Serum small anionic metabolites (CE-MS, negative mode) of female BALB/c mice on a fiber-free diet

Serum was collected from specific-pathogen-free female BALB/c mice fed a fiber-free diet for 40 days from six weeks of age. Polar metabolites were extracted with methanol, chloroform and water and measured by capillary electrophoresis–mass spectrometry in negative ion mode, which covers organic acids, sugar phosphates and nucleotides.

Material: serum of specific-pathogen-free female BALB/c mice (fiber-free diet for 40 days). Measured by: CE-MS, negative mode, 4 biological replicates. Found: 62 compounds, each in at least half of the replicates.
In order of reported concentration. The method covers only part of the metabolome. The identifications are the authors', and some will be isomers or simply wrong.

- Lactic acid
- 3-Hydroxybutyric acid
- Glutaric acid
- Citric acid
- Glycerol 3-phosphate
- Uric acid
- Malic acid
- Pyruvic acid
- Butyric acid
- Glucose 6-phosphate
- Glycolic acid
- 3-Phosphoglyceric acid
- Threonic acid
- Succinic acid
- 2-Oxoglutaric acid
- Ribulose 5-phosphate
- Phosphoenolpyruvic acid
- 4-Methyl-2-oxopentanoic acid
- 2-Hydroxybutyric acid
- Sedoheptulose 7-phosphate
- Fumaric acid
- Fructose 6-phosphate
- 3-Ureidopropionic acid
- 2-Hydroxyisobutyric acid
- Isocitric acid
- 2-Oxoisovaleric acid
- Isethionic acid
- Lauric acid
- Dihydroxyacetone phosphate
- Indoxyl sulfate
- Ribose 5-phosphate
- 2-Phosphoglyceric acid
- Tartaric acid
- cis-Aconitic acid
- 6-Phosphogluconic acid
- Glucose 1-phosphate
- N-Acetylaspartic acid
- 2-Hydroxypentanoic acid
- Taurocholic acid
- Glucuronic acid
- Hexanoic acid
- N-Acetylglucosamine 6-phosphate
- S-Sulfocysteine
- Pantothenic acid
- Nonanoic acid
- N-Acetylglucosamine 1-phosphate
- trans-Aconitic acid
- Malonic acid
- 2-Hydroxyglutaric acid
- Mucic acid
- Decanoic acid
- Phenaceturic acid
- Indolelactic acid
- Fructose 1,6-bisphosphate
- 3-Hydroxy-3-methylglutaric acid
- N-Acetylglutamic acid
- Azelaic acid
- AMP
- N-Acetylleucine
- Glucaric acid
- Pimelic acid
- N-Acetylphenylalanine

Lactate dominates, followed by the ketone body 3-hydroxybutyrate; glutaric acid and tricarboxylic acid cycle intermediates such as citrate and malate come next. Glycolytic and pentose phosphate intermediates such as glucose 6-phosphate and 3-phosphoglycerate are mainly intracellular, so their presence may partly reflect release from blood cells during serum preparation.